CalpB (Calpain-B) in Drosophila melanogaster

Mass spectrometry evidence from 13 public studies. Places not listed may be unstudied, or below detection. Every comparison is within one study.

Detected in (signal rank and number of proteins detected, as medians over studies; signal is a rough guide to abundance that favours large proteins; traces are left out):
S2R+ cells: rank 990 of 4200 (1 study)
S2 cells (Drosophila melanogaster with Cricket paralysis virus): rank 830 of 1400 (1 study)
S2 cells: rank 840 of 1400 (1 study)
preblastoderm embryo extract: rank 1300 of 2500 (1 study)
head: rank 2200 of 5300 (3 studies, 570 to 2400)
midgut: rank 1600 of 2400 (1 study)
prepupa: rank 3300 of 6900 (1 study)
larva: rank 2900 of 5100 (2 studies, 2700 to 3100)
testis: rank 3600 of 5700 (1 study)

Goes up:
dissected guts of adult male Drosophila melanogaster | P. entomophila infection (16 h) vs uninfected | 1.7-fold (n=5)
dissected guts of adult female Drosophila melanogaster | P. entomophila infection (16 h) vs uninfected | 2.2-fold (n=5)
indirect flight muscles of adult Drosophila melanogaster | salm knockdown vs wild type | 2.4-fold (n=2)

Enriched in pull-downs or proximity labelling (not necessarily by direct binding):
immunoprecipitates from synaptosome preparations of adult Drosophila melanogaster heads | anti-BRP immunoprecipitation vs IgG control | 9.5-fold (n=4)

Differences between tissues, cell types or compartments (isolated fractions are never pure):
Drosophila melanogaster | jump muscle vs flight muscle | 1.8-fold higher (n=2)